Caenorhabditis elegans Actin-depolymerizing factor 2, isoform c (unc-60) [Q07749]

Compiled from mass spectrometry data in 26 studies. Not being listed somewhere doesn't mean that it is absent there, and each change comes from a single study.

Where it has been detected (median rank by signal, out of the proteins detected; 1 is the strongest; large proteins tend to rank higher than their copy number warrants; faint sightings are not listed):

L4 larva: rank 340 of 3800 (2 studies, 320 to 380)
dauer larva: rank 310 of 3100 (1 study)
whole body: rank 470 of 4900 (8 studies, middle half 390 to 710)
gravid adult: rank 460 of 3400 (1 study)
adult worm: rank 360 of 2100 (1 study)
larva: rank 470 of 3300 (1 study)
whole animal: rank 600 of 4300 (3 studies, 400 to 760)
whole organism: rank 560 of 3800 (5 studies, 380 to 830)
young adult: rank 550 of 3000 (4 studies, 220 to 2100)

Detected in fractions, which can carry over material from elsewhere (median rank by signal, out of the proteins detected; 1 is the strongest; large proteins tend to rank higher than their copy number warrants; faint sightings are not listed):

whole-animal lysate, soluble fraction: rank 440 of 4000 (1 study)
whole animal, polysomes: rank 570 of 2900 (1 study)
whole animal, insoluble fraction: rank 800 of 3900 (1 study)
L4 larva, mitochondria: rank 990 of 5900 (1 study)

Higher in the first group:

whole adult C. elegans worms; daf-2(e1370) vs wild type, both at day 15 of adulthood: 1.7-fold (n=4)
whole day 5 adult Caenorhabditis elegans worms; rpn-6 RNAi vs empty vector RNAi: quantified only in rpn-6 RNAi (n=3)

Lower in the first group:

whole daf-2(e1370) mutant Caenorhabditis elegans larvae; L3 larvae (exiting dauer) vs dauer larvae: 2-fold (n=3)